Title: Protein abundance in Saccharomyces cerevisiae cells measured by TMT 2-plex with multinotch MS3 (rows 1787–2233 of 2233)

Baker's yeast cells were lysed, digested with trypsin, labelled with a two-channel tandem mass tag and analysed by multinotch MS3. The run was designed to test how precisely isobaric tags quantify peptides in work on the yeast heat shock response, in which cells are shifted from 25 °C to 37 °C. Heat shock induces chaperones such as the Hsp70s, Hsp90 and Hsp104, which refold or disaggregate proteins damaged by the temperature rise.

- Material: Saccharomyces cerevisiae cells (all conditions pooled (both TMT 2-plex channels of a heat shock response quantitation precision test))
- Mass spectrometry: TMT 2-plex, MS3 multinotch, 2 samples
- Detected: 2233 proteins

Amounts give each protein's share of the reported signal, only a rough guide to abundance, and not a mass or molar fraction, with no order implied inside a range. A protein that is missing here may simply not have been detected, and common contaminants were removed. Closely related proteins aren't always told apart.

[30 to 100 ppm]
ADP,ATP carrier protein 1 (AAC1); mRNA cap guanine-N(7) methyltransferase (ABD1); Aminodeoxychorismate synthase (ABZ1); Magnesium transporter ALR1 (ALR1); AP-1 complex subunit gamma-1 (APL4); AP-3 complex subunit mu (APM3); Argininosuccinate synthase (ARG1); Alcohol O-acetyltransferase 2 (ATF2); Vacuolar amino acid transporter 7 (AVT7); Bud emergence protein 1 (BEM1); BolA-like protein 1 (BOL1); Bud site selection protein 14 (BUD14); Bud site selection protein 22 (BUD22).
Protein CAF40 (CAF40); CCA tRNA nucleotidyltransferase, mitochondrial (CCA1); Cyclin CCL1 (CCL1); Thymidylate kinase (CDC8); DNA ligase 1 (CDC9); Chitin synthase 1 (CHS1); Casein kinase II subunit beta (CKB1); Cyclin-dependent kinases regulatory subunit (CKS1); Conserved oligomeric Golgi complex subunit 7 (COG7); Copper transport protein CTR1 (CTR1); DNA damage-inducible protein 1 (DDI1); tRNA pseudouridine(38/39) synthase (DEG1); Broad-range acid phosphatase DET1 (DET1).
D-lactate dehydrogenase [cytochrome] 1, mitochondrial (DLD1); Protein DOM34 (DOM34); Protein DOP1 (DOP1); Diphthine--ammonia ligase (DPH6); Chromatin modification-related protein EAF1 (EAF1); Chromatin modification-related protein EAF3 (EAF3); Chromatin modification-related protein EAF5 (EAF5); Putative ATP-dependent RNA helicase ECM32 (ECM32); Epsin-5 (ENT5); Lanosterol synthase ERG7 (ERG7); FAD-linked sulfhydryl oxidase ERV2 (ERV2); Silent chromatin protein ESC1 (ESC1); Mitochondrial fission 1 protein (FIS1).
rRNA-processing protein FYV7 (FYV7); SNF1 protein kinase subunit beta-3 (GAL83); Golgi to ER traffic protein 4 (GET4); Mitochondrial GTP/GDP carrier protein 1 (GGC1); mRNA export factor GLE2 (GLE2); Golgi SNAP receptor complex member 1 (GOS1); Guanine nucleotide-binding protein alpha-1 subunit (GPA1); Monothiol glutaredoxin-5, mitochondrial (GRX5); Protoporphyrinogen oxidase (HEM14); Heat shock protein 42 (HSP42); Protein ICE2 (ICE2); Protein ISD11 (ISD11); Iron sulfur cluster assembly protein 1, mitochondrial (ISU1/ISU2).
AP-1 accessory protein LAA1 (LAA1); Lipid droplet hydrolase 1 (LDH1); 2-isopropylmalate synthase 2, mitochondrial (LEU9); Lysophosphatidic acid:oleoyl-CoA acyltransferase 1 (LOA1); Monopolin complex subunit LRS4 (LRS4); Minichromosome maintenance protein 5 (MCM5); Putative mitochondrial cysteine synthase (MCY1); Elongation factor G, mitochondrial (MEF1); Folylpolyglutamate synthase (MET7); tRNA dimethylallyltransferase (MOD5); Branchpoint-bridging protein (MSL5); Zinc finger protein MSN2 (MSN2); Protein MSN5 (MSN5).
Protein MSS51, mitochondrial (MSS51); Sorting nexin MVP1 (MVP1); Myosin-3 (MYO3); Protein NBA1 (NBA1); NAP1-binding protein 2 (NBP2); Negative growth regulatory protein NGR1 (NGR1); Nucleolar complex protein 4 (NOC4); Mitochondrial nuclease (NUC1); Nucleoporin NUP157 (NUP157); Nucleoporin NUP53 (NUP53); Nucleoporin NUP82 (NUP82); Nucleoporin NUP85 (NUP85); OTU domain-containing protein 2 (OTU2).
Mitochondrial import inner membrane translocase subunit TIM14 (PAM18); Poly(A) RNA polymerase protein 2 (PAP2/TRF5); Protein PBN1 (PBN1); Uncharacterized oxidoreductase YNL181W (PBR1); EKC/KEOPS complex subunit PCC1 (PCC1); Vacuolar membrane protein PEP3 (PEP3); Carboxypeptidase Y-deficient protein 8 (PEP8); Peroxisomal membrane protein PEX14 (PEX14); Peroxisomal membrane protein PEX30 (PEX30); Nicotinamide mononucleotide adenylyltransferase (POF1); DNA polymerase delta small subunit (POL31); Pore membrane protein of 33 kDa (POM33); DNA primase small subunit (PRI1).
Pheromone-regulated membrane protein 8 (PRM8/PRM9); Peptide transporter PTR2 (PTR2); Pumilio homology domain family member 4 (PUF4); Oligoribonuclease, mitochondrial (REX2); Replication factor C subunit 2 (RFC2); RNA exonuclease 1 (RNH70); DNA-directed RNA polymerase I subunit RPA14 (RPA14); DNA-directed RNA polymerase III subunit RPC6 (RPC34); 26S proteasome regulatory subunit RPN14 (RPN14); DNA-directed RNA polymerase, mitochondrial (RPO41); Ribonuclease P/MRP protein subunit RPP1 (RPP1); Exosome complex component RRP40 (RRP40); Exosome complex component RRP46 (RRP46).
Chromatin structure-remodeling complex subunit RSC2 (RSC2); Chromatin structure-remodeling complex protein RSC6 (RSC6); Small ribosomal subunit protein uS19m (RSM19); Ras-related protein RSR1 (RSR1); Reticulon-like protein 2 (RTN2); Regulator of Ty1 transposition protein 103 (RTT103); SIT4-associating protein SAP155 (SAP155); Glycerol-3-phosphate O-acyltransferase 1 (SCT1); Probable family 17 glucosidase SCW10 (SCW10); COMPASS component SDC1 (SDC1); Protein transport protein SEC9 (SEC9); Protein transport protein SFT2 (SFT2); Protein SGM1 (SGM1).
Serine/threonine-protein kinase BUR1 (SGV1); SWI5-dependent HO expression protein 2 (SHE2); Phosphopantothenoylcysteine decarboxylase subunit SIS2 (SIS2); Superkiller protein 7 (SKI7); Structural maintenance of chromosomes protein 1 (SMC1); Transcription regulatory protein SNF2 (SNF2); Protein SOK2 (SOK2); Signal peptidase complex subunit 3 (SPC3); SAGA complex subunit SPT20 (SPT20); Mediator of RNA polymerase II transcription subunit 20 (SRB2); Signal recognition particle subunit SRP21 (SRP21); Heat shock protein SSA3 (SSA3); Ribosome biogenesis protein SSF2 (SSF2).
General transcription and DNA repair factor IIH subunit SSL1 (SSL1); Protein SST2 (SST2); Guanine nucleotide-binding protein subunit beta (STE4); Auxilin-like clathrin uncoating factor SWA2 (SWA2); Synchronized import protein 1 (SYO1); Alpha N-terminal protein methyltransferase 1 (TAE1); Transcription initiation factor TFIID subunit 1 (TAF1); Type 2A phosphatase-associated protein 42 (TAP42); tRNA threonylcarbamoyladenosine dehydratase 2 (TCD2); Serine/threonine-protein kinase TDA1 (TDA1); Transcription initiation factor IIE subunit beta (TFA2); General transcription and DNA repair factor IIH subunit TFB1 (TFB1); ATP synthase subunit e, mitochondrial (TIM11).
Type 2A phosphatase activator TIP41 (TIP41); Transketolase 2 (TKL2); AN1-type zinc finger protein TMC1 (TMC1); cAMP-dependent protein kinase type 1 (TPK1); tRNA (carboxymethyluridine(34)-5-O)-methyltransferase (TRM9); Golgi apparatus membrane protein TVP23 (TVP23); Ubiquitin carboxyl-terminal hydrolase 14 (UBP14); rRNA-processing protein UTP23 (UTP23); U3 small nucleolar RNA-associated protein 4 (UTP4); Mannan polymerase I complex VAN1 subunit (VAN1); Vacuolar calcium ion transporter (VCX1); Vacuolar protein sorting-associated protein 35 (VPS35); Deoxyribonuclease Tat-D (YBL055C).
YAP1-binding protein 2 (YBP2); Casein kinase I homolog 1 (YCK1); Uncharacterized protein YER152C (YER152C); 5'-deoxynucleotidase YGK1 (YGK1); Uncharacterized protein YGR126W (YGR126W); Uncharacterized protein YIL002W-A (YIL002W-A); Putative ATP-dependent RNA helicase YLR419W (YLR419W); Mitochondrial escape protein 2 (YME2); Large ribosomal subunit protein uL4m (YML6); Uncharacterized protein YNR034W-A (YNR034W-A); Uncharacterized protein YPR063C (YPR063C).

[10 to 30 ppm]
Probable metalloreductase AIM14 (AIM14); Aldehyde dehydrogenase [NAD(P)+] 2 (ALD3); Chitobiosyldiphosphodolichol beta-mannosyltransferase (ALG1); UDP-N-acetylglucosamine transferase subunit ALG13 (ALG13); Uncharacterized protein ANR2 (ANR2); Diadenosine 5',5'''-P1,P4-tetraphosphate phosphorylase 2 (APA2); Actin patches distal protein 1 (APD1); Actin-like protein ARP8 (ARP8); Ammonia transport outward protein 3 (ATO3); Protein ATP12, mitochondrial (ATP12); ATP synthase subunit epsilon, mitochondrial (ATP15); ATP synthase subunit 4, mitochondrial (ATP4); Barrierpepsin (BAR1).
GTPase-GDP dissociation stimulator BEM4 (BEM4); Protein BIM1 (BIM1); Protein BNI1 (BNI1); COMPASS component BRE2 (BRE2); Geranylgeranyl pyrophosphate synthase BTS1 (BTS1); 18S rRNA (guanine(1575)-N(7))-methyltransferase (BUD23); Bud site selection protein 3 (BUD3); Bud site selection protein 6 (BUD6); Ubiquitin ligase-binding protein BUL1 (BUL1); Phosphopantetheine adenylyltransferase (CAB4); Cell division control protein 1 (CDC1); Cell division control protein 24 (CDC24); Cell division control protein 31 (CDC31).
EKC/KEOPS complex subunit CGI121 (CGI121); rRNA-processing protein CGR1 (CGR1); Catabolic L-serine/threonine dehydratase (CHA1); Chromo domain-containing protein 1 (CHD1); Chitin synthase 3 (CHS3); mRNA cleavage and polyadenylation factor CLP1 (CLP1); Conserved oligomeric Golgi complex subunit 1 (COG1); Conserved oligomeric Golgi complex subunit 3 (COG3); Hexaprenyl pyrophosphate synthase, mitochondrial (COQ1); Cytochrome c oxidase assembly protein COX11, mitochondrial (COX11); Cytochrome c oxidase subunit 4, mitochondrial (COX4); Cytochrome c oxidase subunit 6, mitochondrial (COX6); Protein CRT10 (CRT10).
Transcriptional regulator CRZ1 (CRZ1); Cop9 signalosome complex subunit 12 (CSN12); DNA polymerase alpha-binding protein (CTF4); CTD kinase subunit gamma (CTK3); mRNA-decapping enzyme subunit 1 (DCP1); Mannan endo-1,6-alpha-mannosidase DCW1 (DCW1); Dicarboxylic amino acid permease (DIP5); Protein DML1 (DML1); Phospholipid-transporting ATPase DNF1 (DNF1); DNA polymerase epsilon subunit D (DPB4); 2-(3-amino-3-carboxypropyl)histidine synthase subunit 1 (DPH1); Diacylglycerol pyrophosphate phosphatase 1 (DPP1); Protein transport protein DSL1 (DSL1).
DNA damage response protein kinase DUN1 (DUN1); tRNA-dihydrouridine(16/17) synthase [NAD(P)(+)] (DUS1); Long-chain-fatty-acid--CoA ligase 3 (FAA3); ATP-dependent RNA helicase FAL1 (FAL1); Folic acid synthesis protein FOL1 (FOL1); Mitogen-activated protein kinase FUS3 (FUS3); Histone acetyltransferase GCN5 (GCN5); Glycerophosphocholine phosphodiesterase GDE1 (GDE1); GLC7-interacting protein 3 (GIP3); Protein GIS4 (GIS4); Glucose N-acetyltransferase 1 (GNT1); EKC/KEOPS complex subunit GON7 (GON7); N-acetylglucosaminyl-phosphatidylinositol de-N-acetylase (GPI12).
GTPase-activating protein GYP7 (GYP7); Serine/threonine-protein kinase HAL5 (HAL5); Protein HLJ1 (HLJ1); Histidine protein methyltransferase 1 (HPM1); SVP1-like protein 2 (HSV2); Protein HYM1 (HYM1); Chromatin-remodeling complex subunit IES6 (IES6); Large ribosomal subunit protein bL19m (IMG1); Pre-rRNA-processing protein IPI1 (IPI1); Cohesin subunit SCC3 (IRR1); Inositol phosphosphingolipids phospholipase C (ISC1); Protein IVY1 (IVY1); Uncharacterized protein JIP4 (JIP4).
Inositol hexakisphosphate kinase 1 (KCS1); Serine/threonine protein kinase KIN1 (KIN1); Mannosyltransferase KTR6 (KTR6); Ceramide synthase LAC1 (LAC1); Ceramide synthase LAG1 (LAG1); Lipoyl synthase, mitochondrial (LIP5); Exportin-T (LOS1); Target of rapamycin complex subunit LST8 (LST8); Repressor of RNA polymerase III transcription MAF1 (MAF1); DNA replication licensing factor MCM7 (MCM7); ATP-dependent clpX-like chaperone, mitochondrial (MCX1); Malate dehydrogenase, cytoplasmic (MDH2); Mediator of RNA polymerase II transcription subunit 6 (MED6).
Methylenetetrahydrofolate reductase 2 (MET13); Adenylyl-sulfate kinase (MET14); Mitochondrial genome maintenance protein MGM101 (MGM101); MAP-homologous protein 1 (MHP1); MICOS subunit MIC26 (MIC26); MICOS complex subunit MIC60 (MIC60); Regulatory protein MIG1 (MIG1); Aspartic proteinase MKC7 (MKC7); Maintenance of mitochondrial morphology protein 1 (MMM1); M-phase phosphoprotein 6 homolog (MPP6); Double-strand break repair protein MRE11 (MRE11); Small ribosomal subunit protein mS37 (MRP10); mRNA transport regulator MTR10 (MTR10).
Myosin-1 (MYO1); RNA-binding protein NAB6 (NAB6); Putative N-terminal acetyltransferase 2 (NAT2); Carbonic anhydrase (NCE103); Nucleoporin NDC1 (NDC1); Phospholipid-transporting ATPase NEO1 (NEO1); SAGA complex subunit NGG1 (NGG1); RNA exonuclease NGL2 (NGL2); Inner kinetochore subunit NKP1 (NKP1); NAD(P)H-hydrate epimerase (NNR1); Nucleoporin NUP188 (NUP188); Outer spore wall protein 7 (OSW7); PAN2-PAN3 deadenylation complex catalytic subunit PAN2 (PAN2).
PAN2-PAN3 deadenylation complex subunit PAN3 (PAN3); PHO85 cyclin-6 (PCL6); PHO85 cyclin-8 (PCL8); Choline-phosphate cytidylyltransferase (PCT1); Phosphatidylglycerol phospholipase C (PGC1); Regulatory protein PHO2 (PHO2); Phosphate system positive regulatory protein PHO4 (PHO4); Protein interacting with Hsp90 1 (PIH1); Protein kinase C-like 1 (PKC1); Phosducin-like protein 1 (PLP1); Calcium-transporting ATPase 2 (PMC1); Dolichyl-phosphate-mannose--protein mannosyltransferase 6 (PMT6); Peptide-N(4)-(N-acetyl-beta-glucosaminyl)asparagine amidase (PNG1).
DNA polymerase alpha catalytic subunit A (POL1); DNA polymerase epsilon catalytic subunit A (POL2); Ribonucleases P/MRP protein subunit POP6 (POP6); Endopolyphosphatase (PPN1); Pre-mRNA-splicing factor 8 (PRP8); Serine/threonine-protein kinase PSK1 (PSK1); Pre-tRNA-processing protein PTA1 (PTA1); DNA repair protein RAD50 (RAD50); DNA repair protein RAD51 (RAD51); Ras-like protein 1 (RAS1); Recyclin-1 (RCY1); Ribonuclease H2 subunit B (RNH202); DNA-directed RNA polymerase III subunit RPC10 (RPC11).
DNA-directed RNA polymerase III subunit RPC9 (RPC17); Ribosome quality control complex subunit 1 (RQC1); rRNA biogenesis protein RRP36 (RRP36); 25S rRNA (adenine(645)-N(1))-methyltransferase (RRP8); Chromatin structure-remodeling complex protein RSC3 (RSC3); Chromatin structure-remodeling complex protein RSC30 (RSC30); Pre-mRNA-splicing factor RSE1 (RSE1); tRNA (34-2'-O)-methyltransferase regulator RTT10 (RTT10); Regulator of Ty1 transposition protein 107 (RTT107); UBA domain-containing protein RUP1 (RUP1); S-adenosylmethionine permease SAM3 (SAM3); Protein SAN1 (SAN1); SIT4-associating protein SAP190 (SAP190).
Sister chromatid cohesion protein 2 (SCC2); Transgelin (SCP1); Protein SDS23 (SDS23); SEH-associated protein 4 (SEA4); Protein transport protein SEC1 (SEC1); Exocyst complex component SEC10 (SEC10); Signal peptidase complex catalytic subunit SEC11 (SEC11); Protein transport protein SEC39 (SEC39); Exocyst complex component SEC5 (SEC5); Integral membrane protein SED5 (SED5); SAGA complex subunit SGF29 (SGF29); SWI5-dependent HO expression protein 3 (SHE3); Protein SHQ1 (SHQ1).
Protein SKG3 (SKG3); Exosome complex component SKI6 (SKI6); Protein SLF1 (SLF1); Protein SMY2 (SMY2); Sorting nexin-4 (SNX4); ATP-dependent rRNA helicase SPB4 (SPB4); Protein SRN2 (SRN2); General transcription and DNA repair factor IIH helicase/translocase subunit XPB/SSL2 (SSL2); Iron-sulfur cluster biogenesis chaperone, mitochondrial (SSQ1); Helicase SWR1 (SWR1); SAGA complex/transcription factor TFIID complex subunit TAF9 (TAF9); NADPH-dependent diflavin oxidoreductase 1 (TAH18); Target of rapamycin complex 1 subunit TCO89 (TCO89).
Transcription factor tau 55 kDa subunit (TFC7); Sterol esterase TGL1 (TGL1); Mitochondrial import receptor subunit TOM7 (TOM7); tRNA (guanosine(18)-2'-O)-methyltransferase (TRM3); tRNA (guanine(37)-N(1))-methyltransferase (TRM5); Thioredoxin reductase 2, mitochondrial (TRR2); Trafficking protein particle complex subunit 31 (TRS31); Ubiquitin-conjugating enzyme E2 6 (UBC6); Succinate-semialdehyde dehydrogenase [NADP(+)] (UGA2); Transcriptional regulatory protein UME6 (UME6); Ribosome biogenesis protein UTP30 (UTP30); U3 small nucleolar RNA-associated protein 5 (UTP5); Vacuolar segregation protein 7 (VAC7).
Syntaxin VAM3 (VAM3); Vacuolar import and degradation protein 22 (VID22); GID complex subunit 1 (VID30); Vacuolar protein sorting-associated protein 29 (VPS29); Vacuolar protein sorting-associated protein 33 (VPS33); Vacuolar protein sorting-associated protein 9 (VPS9); Vacuole transporter chaperone complex subunit 5 (VTC5); VPS10 homolog 2 (VTH2/VTH1/YNR065C); t-SNARE VTI1 (VTI1); AP-1-like transcription factor YAP1 (YAP1); Casein kinase I homolog 3 (YCK3); Uncharacterized protein YCR016W (YCR016W); Probable gluconokinase (YDR248C).
Uncharacterized protein YER034W (YER034W); Uncharacterized protein YGR117C (YGR117C); Uncharacterized isomerase YHI9 (YHI9); MIP18 family protein YHR122W (YHR122W); Putative glutamine amidotransferase YLR126C (YLR126C); Uncharacterized protein YLR287C (YLR287C); Uncharacterized protein YMR124W (YMR124W); Uncharacterized protein YMR130W (YMR130W); Uncharacterized protein YMR295C (YMR295C); Uncharacterized protein YNL050C (YNL050C); Uncharacterized vacuolar membrane protein YNL115C (YNL115C); Vacuolar cation-transporting ATPase YPK9 (YPK9); Uncharacterized protein YPL245W (YPL245W).
Cargo-transport protein YPP1 (YPP1); Mitochondrial inner membrane m-AAA protease component YTA12 (YTA12); Zinc-regulated transporter 3 (ZRT3).

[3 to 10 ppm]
Altered inheritance of mitochondria protein 6 (AIM6); Target of rapamycin complex 2 subunit AVO1 (AVO1); Transcription factor TFIIIB component B'' (BDP1); Kynurenine formamidase (BNA7); Protein BNI4 (BNI4); Bile pigment transporter 1 (BPT1); Cell division control protein 25 (CDC25); Conserved oligomeric Golgi complex subunit 6 (COG6); Dipeptidyl aminopeptidase B (DAP2); Mannan endo-1,6-alpha-mannosidase DFG5 (DFG5); Iron transporter FTH1 (FTH1); Nucleoside transporter FUN26 (FUN26).
Protein HOS4 (HOS4); mRNA stability protein IGO2 (IGO2); Importin subunit beta-5 (KAP114); Transcription factor MBP1 (MBP1); GTPase-activating protein GYP2 (MDR1); DNA repair/transcription protein MET18/MMS19 (MET18); CBK1 kinase activator protein MOB2 (MOB2); Small ribosomal subunit protein uS17m (MRPS17); Phosphatidylinositol 4-phosphate 5-kinase MSS4 (MSS4); Protein NAM8 (NAM8); Rotenone-insensitive NADH-ubiquinone oxidoreductase, mitochondrial (NDI1); Nitrogen permease reactivator protein (NPR1).
Lysophospholipase NTE1 (NTE1); Nucleoporin NUP192 (NUP192); Protein OPI10 (OPI10); PAB1-binding protein 2 (PBP2); Protein PCF11 (PCF11); Mediator of RNA polymerase II transcription subunit 3 (PGD1); Glutamine sensor PIB2 (PIB2); Probable dolichyl-phosphate-mannose--protein mannosyltransferase 7 (PMT7); Nucleoporin POM34 (POM34); Replication factor A protein 2 (RFA2); GTP-binding protein RHB1 (RHB1); Bifunctional protein RIB2 (RIB2).
Chromatin assembly factor 1 subunit A (RLF2); RHO1 GDP-GTP exchange protein 2 (ROM2); RNA polymerase II subunit B1 CTD phosphatase RTR1 (RTR1); Cullin-8 (RTT101); SWI5-dependent HO expression protein 4 (SHE4); Chitin synthase regulator SKT5 (SKT5); Structural maintenance of chromosomes protein 4 (SMC4); Phospholipase D1 (SPO14); ATPase-stabilizing factor 15 kDa protein (STF2); Protein STU1 (STU1); Regulatory protein SWI6 (SWI6); General transcription and DNA repair factor IIH subunit TFB6 (TFB6).
Serine/threonine-protein kinase TOR1 (TOR1); Transcriptional regulatory protein UME1 (UME1); Protein WHI3 (WHI3); 5'-deoxynucleotidase YBR242W (YBR242W); Sterol esterase 2 (YEH2); Carrier protein YMC2, mitochondrial (YMC2).

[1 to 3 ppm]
pH-response regulator protein palA/RIM20 (RIM20); Protein virilizer (VIR1).